**Gamma-tubulin complex component (TUBGCP2), Gallus gallus [Q5ZKY5]**

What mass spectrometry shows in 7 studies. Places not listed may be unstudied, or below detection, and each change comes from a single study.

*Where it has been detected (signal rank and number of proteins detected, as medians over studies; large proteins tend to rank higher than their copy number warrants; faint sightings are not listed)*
  DT40 cells; #1600 of 5100 (2 studies, 1200 to 1900)
  chondrogenic micromass culture; #2600 of 5900 (1 study)
  midbrain; #2600 of 5800 (1 study)
  liver; #3500 of 5300 (1 study)
  brain; #4200 of 6300 (1 study)

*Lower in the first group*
  day 15 vs day 1 of chondrogenic culture, in chondrogenic micromass cultures from chicken embryonic limb bud chondroprogenitor cells: 2-fold (n=3)

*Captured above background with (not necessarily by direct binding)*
  anti-GFP pull-down of PCM1-GFP vs IgG control pull-down, in pull-downs of centriolar satellites from sucrose gradient fractions of chicken DT40 cells expressing PCM1-GFP: 5.3-fold (n=5)
  anti-GFP pull-down of PCM1-GFP vs IgG control pull-down, in CEP152 knockout cells, in pull-downs of centriolar satellites from sucrose gradient fractions of chicken CEP152 knockout DT40 cells expressing PCM1-GFP: 34-fold (n=3)

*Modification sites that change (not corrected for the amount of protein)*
  T126+S127 phosphorylation (Q5ZKY5): 4 h incubation at 37.8 °C vs diapause, in chicken embryos (blastoderm): 1.8-fold lower (n=3)